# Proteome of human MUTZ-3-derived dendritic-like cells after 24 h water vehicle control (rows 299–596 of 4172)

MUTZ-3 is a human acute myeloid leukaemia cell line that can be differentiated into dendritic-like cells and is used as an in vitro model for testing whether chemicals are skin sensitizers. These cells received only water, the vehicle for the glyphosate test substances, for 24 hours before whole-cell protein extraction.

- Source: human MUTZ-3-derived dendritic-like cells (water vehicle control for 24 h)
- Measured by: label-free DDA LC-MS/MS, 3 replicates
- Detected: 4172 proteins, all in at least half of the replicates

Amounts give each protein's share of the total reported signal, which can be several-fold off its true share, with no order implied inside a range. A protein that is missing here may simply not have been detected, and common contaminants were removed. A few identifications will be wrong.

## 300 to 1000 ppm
gene,protein
ABCF1,ATP-binding cassette sub-family F member 1
ABR,Active breakpoint cluster region-related protein
ACADVL,"Very long-chain specific acyl-CoA dehydrogenase, mitochondrial"
ACAT1,"Acetyl-CoA acetyltransferase, mitochondrial"
ACO2,"Aconitate hydratase, mitochondrial"
ACSF3,"Malonate--CoA ligase ACSF3, mitochondrial"
ACTN1,Alpha-actinin-1
ACTN4,Alpha-actinin-4
AHSA1,Activator of 90 kDa heat shock protein ATPase homolog 1
AK2,"Adenylate kinase 2, mitochondrial"
AKR1A1,Aldo-keto reductase family 1 member A1
AKR1B1,Aldo-keto reductase family 1 member B1
ALDH1A1,Aldehyde dehydrogenase 1A1
ALDH5A1,"Succinate-semialdehyde dehydrogenase, mitochondrial"
ANP32A,Acidic leucine-rich nuclear phosphoprotein 32 family member A
ANP32D/ANP32CP/ANP32A,Acidic leucine-rich nuclear phosphoprotein 32 family member D
ANPEP,Aminopeptidase N
ANXA11,Annexin A11
ANXA4,Annexin A4
ANXA5,Annexin A5
AP3B1,AP-3 complex subunit beta-1
APEX1,DNA repair nuclease/redox regulator APEX1
APRT,Adenine phosphoribosyltransferase
ARHGAP1,Rho GTPase-activating protein 1
ARPC1B,Actin-related protein 2/3 complex subunit 1B
ARPC2,Actin-related protein 2/3 complex subunit 2
ARPC3,Actin-related protein 2/3 complex subunit 3
ATAD3B/ATAD3A/ATAD3C,ATPase family AAA domain-containing protein 3B
ATIC,Bifunctional purine biosynthesis protein ATIC
ATP2A2,Sarcoplasmic/endoplasmic reticulum calcium ATPase 2
ATP5F1C,"ATP synthase F(1) complex subunit gamma, mitochondrial"
ATP5F1D,"ATP synthase F(1) complex subunit delta, mitochondrial"
ATP5ME,"ATP synthase F(0) complex subunit e, mitochondrial"
ATP6V1A,V-type proton ATPase catalytic subunit A
BAG6,Large proline-rich protein BAG6
BCAP31,B-cell receptor-associated protein 31
BSG,Basigin
CAPG,Macrophage-capping protein
CAPRIN1,Caprin-1
CCT6B/CCT6A,T-complex protein 1 subunit zeta-2
CCT7,T-complex protein 1 subunit eta
CDC37,Hsp90 co-chaperone Cdc37
CELF2,CUGBP Elav-like family member 2
CEP135,Centrosomal protein of 135 kDa
CEP290,Centrosomal protein of 290 kDa
CHID1,Chitinase domain-containing protein 1
CLTC,Clathrin heavy chain 1
CORO1B,Coronin-1B
CYC1,"Cytochrome c1, heme protein, mitochondrial"
DARS1,"Aspartate--tRNA ligase, cytoplasmic"
DAZAP1,DAZ-associated protein 1
DDAH2,Putative hydrolase DDAH2
DDX17,Probable ATP-dependent RNA helicase DDX17
DDX39B,Spliceosome RNA helicase DDX39B
DDX5,Probable ATP-dependent RNA helicase DDX5
DHX9,ATP-dependent RNA helicase A
DLD,"Dihydrolipoyl dehydrogenase, mitochondrial"
DPYSL2,Dihydropyrimidinase-related protein 2
EDC3,Enhancer of mRNA-decapping protein 3
EDC4,Enhancer of mRNA-decapping protein 4
EIF2S3B/EIF2S3,Eukaryotic translation initiation factor 2 subunit 3B
EIF3B,Eukaryotic translation initiation factor 3 subunit B
EIF3I,Eukaryotic translation initiation factor 3 subunit I
EIF4G1,Eukaryotic translation initiation factor 4 gamma 1
EIF4H,Eukaryotic translation initiation factor 4H
ELAVL1,ELAV-like protein 1
ENO2/ENO3/ENO1,Gamma-enolase
ERLIN2,Erlin-2
ERP29,Endoplasmic reticulum resident protein 29
ETFB,Electron transfer flavoprotein subunit beta
EWSR1,RNA-binding protein EWS
FASN,Fatty acid synthase
FH,"Fumarate hydratase, mitochondrial"
FKBP3,Peptidyl-prolyl cis-trans isomerase FKBP3
FKBP4,Peptidyl-prolyl cis-trans isomerase FKBP4
FUBP3,Far upstream element-binding protein 3
FUS,RNA-binding protein FUS
G3BP1,Ras GTPase-activating protein-binding protein 1
G6PD,Glucose-6-phosphate 1-dehydrogenase
GALK1,Galactokinase
GART,Trifunctional purine biosynthetic protein adenosine-3
GLUD1/GLUD2,"Glutamate dehydrogenase 1, mitochondrial"
GM2A,Ganglioside GM2 activator
GMFG,Glia maturation factor gamma
GMPS,GMP synthase [glutamine-hydrolyzing]
GNB1,Guanine nucleotide-binding protein G(I)/G(S)/G(T) subunit beta-1
GOLGA6L2,Golgin subfamily A member 6-like protein 2
GOT2,"Aspartate aminotransferase, mitochondrial"
GPX1,Glutathione peroxidase 1
GSDMD,Gasdermin-D
GSPT1/GSPT2,Eukaryotic peptide chain release factor GTP-binding subunit ERF3A
GSTO1,Glutathione S-transferase omega-1
H2AZ1/H2AZ2,Histone H2A.Z
HADHA,"Trifunctional enzyme subunit alpha, mitochondrial"
HADHB,"Trifunctional enzyme subunit beta, mitochondrial"
HAUS4,HAUS augmin-like complex subunit 4
HDLBP,Vigilin
HEATR1,HEAT repeat-containing protein 1
HEXB,Beta-hexosaminidase subunit beta
HIBADH,"3-hydroxyisobutyrate dehydrogenase, mitochondrial"
HLA-C/HLA-A,"HLA class I histocompatibility antigen, C alpha chain"
HLA-DQA2/HLA-DRA,"HLA class II histocompatibility antigen, DQ alpha 2 chain"
HLA-DRA,"HLA class II histocompatibility antigen, DR alpha chain"
HMGB2,High mobility group protein B2
HNRNPAB,Heterogeneous nuclear ribonucleoprotein A/B
HNRNPDL,Heterogeneous nuclear ribonucleoprotein D-like
HNRNPR,Heterogeneous nuclear ribonucleoprotein R
HSD17B4,Peroxisomal multifunctional enzyme type 2
HSPA1A/HSPA1B,Heat shock 70 kDa protein 1A
HSPA4,Heat shock 70 kDa protein 4
HSPB1,Heat shock protein beta-1
HSPH1,Heat shock protein 105 kDa
HUWE1,E3 ubiquitin-protein ligase HUWE1
HYOU1,Hypoxia up-regulated protein 1
IDH2,"Isocitrate dehydrogenase [NADP], mitochondrial"
INPP5D,"Phosphatidylinositol 3,4,5-trisphosphate 5-phosphatase 1"
IQGAP1,Ras GTPase-activating-like protein IQGAP1
ITGAL,Integrin alpha-L
ITGB2,Integrin beta-2
KARS1,Lysine--tRNA ligase
KHSRP,Far upstream element-binding protein 2
KPNB1,Importin subunit beta-1
LAMTOR1,Ragulator complex protein LAMTOR1
LAP3,Cytosol aminopeptidase
LGALS1,Galectin-1
LMNA,Prelamin-A/C
LRPPRC,"Leucine-rich PPR motif-containing protein, mitochondrial"
LSP1,Lymphocyte-specific protein 1
MAGOHB/MAGOH,Protein mago nashi homolog 2
MAP4,Microtubule-associated protein 4
MAT2A,S-adenosylmethionine synthase isoform type-2
MATR3,Matrin-3
MCM4,DNA replication licensing factor MCM4
MCM7,DNA replication licensing factor MCM7
MPDU1,Mannose-P-dolichol utilization defect 1 protein
MTHFD1,"C-1-tetrahydrofolate synthase, cytoplasmic"
MYH11/MYH10/MYH9,Myosin-11
MYL12B/MYL12A,Myosin regulatory light chain 12B
MYL6B/MYL6,Myosin light chain 6B
NAA15,"N-alpha-acetyltransferase 15, NatA auxiliary subunit"
NAP1L1,Nucleosome assembly protein 1-like 1
NCF2,Neutrophil cytosol factor 2
NCLN,BOS complex subunit NCLN
NDUFS1,"NADH-ubiquinone oxidoreductase 75 kDa subunit, mitochondrial"
NME2P1/NME2,Putative nucleoside diphosphate kinase
NNT,"NAD(P) transhydrogenase, mitochondrial"
NOP2,28S rRNA (cytosine(4447)-C(5))-methyltransferase
NSDHL,"Sterol-4-alpha-carboxylate 3-dehydrogenase, decarboxylating"
NSUN5,28S rRNA (cytosine-C(5))-methyltransferase
NUDC,Nuclear migration protein nudC
PABPC1,Polyadenylate-binding protein 1
PABPC5/PABPC1L/PABPC1,Polyadenylate-binding protein 5
PAICS,Bifunctional phosphoribosylaminoimidazole carboxylase/phosphoribosylaminoimidazole succinocarboxamide synthetase
PAK2,Serine/threonine-protein kinase PAK 2
PARP1,Poly [ADP-ribose] polymerase 1
PCYT1A,Choline-phosphate cytidylyltransferase A
PDCD6,Programmed cell death protein 6
PEBP1,Phosphatidylethanolamine-binding protein 1
PFAS,Phosphoribosylformylglycinamidine synthase
PGAM2/PGAM1,Phosphoglycerate mutase 2
PLA2G4A,Cytosolic phospholipase A2
POLD3,DNA polymerase delta subunit 3
POLR2B,DNA-directed RNA polymerase II subunit RPB2
PPA1,Inorganic pyrophosphatase
PPP1R18,Phostensin
PPP1R3D,Protein phosphatase 1 regulatory subunit 3D
PPP2R1A,Serine/threonine-protein phosphatase 2A 65 kDa regulatory subunit A alpha isoform
PRAM1,PML-RARA-regulated adapter molecule 1
PRDX6,Peroxiredoxin-6
PRG2,Bone marrow proteoglycan
PRKCSH,Glucosidase 2 subunit beta
PRMT3,Protein arginine N-methyltransferase 3
PRPF8,Pre-mRNA-processing-splicing factor 8
PSMA3,Proteasome subunit alpha type-3
PSMA6,Proteasome subunit alpha type-6
PSMA8/PSMA7,Proteasome subunit alpha-type 8
PSMB1,Proteasome subunit beta type-1
PSMB4,Proteasome subunit beta type-4
PSMB6,Proteasome subunit beta type-6
PSMC1,26S proteasome regulatory subunit 4
PSMC2,26S proteasome regulatory subunit 7
PSMD2,26S proteasome non-ATPase regulatory subunit 2
PSMD8,26S proteasome non-ATPase regulatory subunit 8
PSME1,Proteasome activator complex subunit 1
PSME2,Proteasome activator complex subunit 2
PTBP2,Polypyrimidine tract-binding protein 2
PTCD3,Small ribosomal subunit protein mS39
PTK2B,Protein-tyrosine kinase 2-beta
PTPN11,Tyrosine-protein phosphatase non-receptor type 11
PTPRC,Receptor-type tyrosine-protein phosphatase C
PUF60,Poly(U)-binding-splicing factor PUF60
PYGL,"Glycogen phosphorylase, liver form"
QARS1,Glutamine--tRNA ligase
RAB11B/RAB11A,Ras-related protein Rab-11B
RAB14,Ras-related protein Rab-14
RAB1B,Ras-related protein Rab-1B
RAB5A/RAB5B/RAB5C,Ras-related protein Rab-5A
RAB5C,Ras-related protein Rab-5C
RAB7A,Ras-related protein Rab-7a
RAC1,Ras-related C3 botulinum toxin substrate 1
RAE1,mRNA export factor RAE1
RANBP1,Ran-specific GTPase-activating protein
RBBP4,Histone-binding protein RBBP4
RBM10,RNA-binding protein 10
RCC2,Protein RCC2
REEP6,Receptor expression-enhancing protein 6
RHOG,Rho-related GTP-binding protein RhoG
RPA2,Replication protein A 32 kDa subunit
RPAP3,RNA polymerase II-associated protein 3
RPL10,Large ribosomal subunit protein uL16
RPL13A,Large ribosomal subunit protein uL13
RPL17,Large ribosomal subunit protein uL22
RPL23,Large ribosomal subunit protein uL14
RPL26L1/RPL26,Ribosomal protein uL24-like
RPL27A,Large ribosomal subunit protein uL15
RPL28,Large ribosomal subunit protein eL28
RPL32,Large ribosomal subunit protein eL32
RPL34,Large ribosomal subunit protein eL34
RPL36AL/RPL36A,Ribosomal protein eL42-like
RPL38,Large ribosomal subunit protein eL38
RPL3L/RPL3,Ribosomal protein uL3-like
RPL9,Large ribosomal subunit protein uL6
RPLP0,Large ribosomal subunit protein uL10
RPN1,Dolichyl-diphosphooligosaccharide--protein glycosyltransferase subunit 1
RPS10/RPS10P5,Small ribosomal subunit protein eS10
RPS23,Small ribosomal subunit protein uS12
RPS26/RPS26P11,Small ribosomal subunit protein eS26
RPS27A,Ubiquitin-ribosomal protein eS31 fusion protein
RTN3,Reticulon-3
RTN4,Reticulon-4
RUVBL2,RuvB-like 2
SAE1,SUMO-activating enzyme subunit 1
SCAMP3,Secretory carrier-associated membrane protein 3
SEC62,Translocation protein SEC62
SERBP1,SERPINE1 mRNA-binding protein 1
SF3B1,Splicing factor 3B subunit 1
SF3B2,Splicing factor 3B subunit 2
SHMT2,"Serine hydroxymethyltransferase, mitochondrial"
SIPA1,Signal-induced proliferation-associated protein 1
SLC25A11,Mitochondrial 2-oxoglutarate/malate carrier protein
SLC25A6,ADP/ATP translocase 3
SND1,Staphylococcal nuclease domain-containing protein 1
SNRPB2,U2 small nuclear ribonucleoprotein B''
SNRPD1,Small nuclear ribonucleoprotein Sm D1
SNRPD2,Small nuclear ribonucleoprotein Sm D2
SOD1,Superoxide dismutase [Cu-Zn]
SORD,Sorbitol dehydrogenase
SPN,Leukosialin
SRP14,Signal recognition particle 14 kDa protein
SRP54,Signal recognition particle subunit SRP54
SRPRA,Signal recognition particle receptor subunit alpha
SRSF1,Serine/arginine-rich splicing factor 1
SRSF6,Serine/arginine-rich splicing factor 6
SRSF7,Serine/arginine-rich splicing factor 7
SRSF8/SRSF2,Serine/arginine-rich splicing factor 8
SSBP1,"Single-stranded DNA-binding protein, mitochondrial"
ST13/ST13P5/ST13P4,Hsc70-interacting protein
SUCLA2,"Succinate--CoA ligase [ADP-forming] subunit beta, mitochondrial"
SYNCRIP,Heterogeneous nuclear ribonucleoprotein Q
TAOK3,Serine/threonine-protein kinase TAO3
TAP2,Antigen peptide transporter 2
TBC1D15,TBC1 domain family member 15
TCEA1,Transcription elongation factor A protein 1
TLN1,Talin-1
TMEM109,Voltage-gated monoatomic cation channel TMEM109
TMPO,"Lamina-associated polypeptide 2, isoform alpha"
TPM1/TPM3/TPM2,Tropomyosin alpha-1 chain
TPM3,Tropomyosin alpha-3 chain
TPP1,Tripeptidyl-peptidase 1
TPP2,Tripeptidyl-peptidase 2
TRA2B,Transformer-2 protein homolog beta
TRIM16,Tripartite motif-containing protein 16
TUBA1C,Tubulin alpha-1C chain
TUBB4B/TUBB4A,Tubulin beta-4B chain
TUBGCP2,Gamma-tubulin complex component 2
TXN,Thioredoxin
U2AF2,Splicing factor U2AF 65 kDa subunit
UBA1,Ubiquitin-like modifier-activating enzyme 1
UBE2D3/UBE2D2,Ubiquitin-conjugating enzyme E2 D3
UBE2N/UBE2NL,Ubiquitin-conjugating enzyme E2 N
UGP2,UTP--glucose-1-phosphate uridylyltransferase
UQCRC1,"Cytochrome b-c1 complex subunit 1, mitochondrial"
UQCRFS1,"Cytochrome b-c1 complex subunit Rieske, mitochondrial"
UQCRFS1P1/UQCRFS1,Putative cytochrome b-c1 complex subunit Rieske-like protein 1
USP5,Ubiquitin carboxyl-terminal hydrolase 5
USP7,Ubiquitin carboxyl-terminal hydrolase 7
VAMP8,Vesicle-associated membrane protein 8
VAPA,Vesicle-associated membrane protein-associated protein A
VASP,Vasodilator-stimulated phosphoprotein
VCL,Vinculin
VPS35,Vacuolar protein sorting-associated protein 35
WDR1,WD repeat-containing protein 1
WWC3,Protein WWC3
XPO5,Exportin-5
YARS1,"Tyrosine--tRNA ligase, cytoplasmic"
YBX3/YBX1/YBX2,Y-box-binding protein 3
YWHAH,14-3-3 protein eta
ZYX,Zyxin